== Rattus norvegicus Kdm1b (Amine oxidase, flavin containing 1 (Predicted)) [D3ZP89] ==

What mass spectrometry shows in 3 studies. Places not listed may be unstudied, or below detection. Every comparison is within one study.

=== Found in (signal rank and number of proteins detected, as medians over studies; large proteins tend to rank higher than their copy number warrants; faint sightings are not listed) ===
• heart primordium; #4900 of 7200 (1 study)
• primitive heart tube; #4900 of 7100 (1 study)
• INS-1E cells; #6600 of 10000 (1 study)

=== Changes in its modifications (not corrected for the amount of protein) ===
• S251 phosphorylation (D3ZP89): differentiated rat L6 myotubes; hyperosmotic stress vs untreated: 1.6-fold higher (n=3)